Title: Mus musculus Erbb2ip (Protein LAP2) [B2RUJ2]

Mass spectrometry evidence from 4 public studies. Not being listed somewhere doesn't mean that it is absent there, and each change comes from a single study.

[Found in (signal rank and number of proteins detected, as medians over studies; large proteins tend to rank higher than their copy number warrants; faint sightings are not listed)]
ML-1 cells; no. 1400 of 7000 (1 study)

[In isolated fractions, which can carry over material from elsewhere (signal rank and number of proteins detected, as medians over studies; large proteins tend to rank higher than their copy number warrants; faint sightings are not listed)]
MH-S cells, extracellular vesicles; no. 930 of 4300 (1 study)

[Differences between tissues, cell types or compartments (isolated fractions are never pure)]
Mus musculus; kidney vs brain: 1.5x higher (n=2)

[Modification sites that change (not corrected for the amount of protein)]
S1125 phosphorylation (B2RUK2): quiescent primary lung fibroblasts from mice, grown to confluence in culture; 32 °C vs 37 °C, both in 350 mOsm/l medium: 1.4x lower (n=2)
S1324 phosphorylation (B2RUK2): quiescent primary lung fibroblasts from mice, grown to confluence in culture; 450 mOsm/l medium vs 350 mOsm/l control, both at 37 °C: 1.4x higher (n=2)
S1324 phosphorylation (B2RUK2): quiescent primary lung fibroblasts from mice, grown to confluence in culture; 32 °C vs 37 °C, both in 350 mOsm/l medium: 1.7x higher (n=2)
S712 phosphorylation (B2RUK2): quiescent primary lung fibroblasts from mice, grown to confluence in culture; 32 °C vs 37 °C, both in 350 mOsm/l medium: 1.4x higher (n=2)
S849 phosphorylation (B2RUK2): quiescent primary lung fibroblasts from mice, grown to confluence in culture; 32 °C vs 37 °C, both in 350 mOsm/l medium: 1.4x higher (n=2)